SAUSA300_1909 Thioredoxin family protein, Staphylococcus aureus

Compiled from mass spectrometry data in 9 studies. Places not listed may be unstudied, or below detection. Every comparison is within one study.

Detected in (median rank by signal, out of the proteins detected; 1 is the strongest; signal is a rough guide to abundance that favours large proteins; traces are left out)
- cultured cells	#210 of 1400 (7 studies, 51 to 540)

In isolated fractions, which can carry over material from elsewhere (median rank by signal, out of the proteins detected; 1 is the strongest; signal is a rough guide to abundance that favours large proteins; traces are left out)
- cultured cells, culture medium	#250 of 1400 (1 study)

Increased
- xdrA mutant vs wild type, stationary phase (15 h), in secreted proteins (TCA-precipitated culture supernatant) of Staphylococcus aureus USA300 LAC grown in TSB for 15 h: 1.7× (n=3)
- 6 µM L15 (5 h) vs DMSO, in Staphylococcus aureus USA300 Lac (JE2) cells: 2.2× (n=4)
- 16 h vs 3 h of growth, in cells of Staphylococcus aureus USA300 LAC grown in TSB: 2.8× (n=4)
- 16 h vs 3 h of growth, in secreted proteins from Staphylococcus aureus USA300 LAC cultures grown in TSB: 4.2× (n=4)
- cefazolin (16 µg/mL) vs untreated, in Staphylococcus aureus USA300 JE2 cultures in BHI broth: 2.1× (n=3)

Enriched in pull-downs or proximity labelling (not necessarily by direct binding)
- probe A-PM-P1 10 µM vs DMSO, in probe-labelled Staphylococcus aureus USA300 cells, avidin pull-down: 3.1× (n=4)
- probe A-PM-P1 50 µM vs DMSO, in probe-labelled Staphylococcus aureus USA300 cells, avidin pull-down: 10× (n=4)
- probe A-PM-P2 50 µM vs DMSO, in probe-labelled Staphylococcus aureus USA300 cells, avidin pull-down: 5× (n=4)
- probe Cl-PM-P1 1 µM vs DMSO, in probe-labelled Staphylococcus aureus USA300 cells, avidin pull-down: 16× (n=4)
- probe Cl-PM-P1 10 µM vs DMSO, in probe-labelled Staphylococcus aureus USA300 cells, avidin pull-down: 80× (n=4)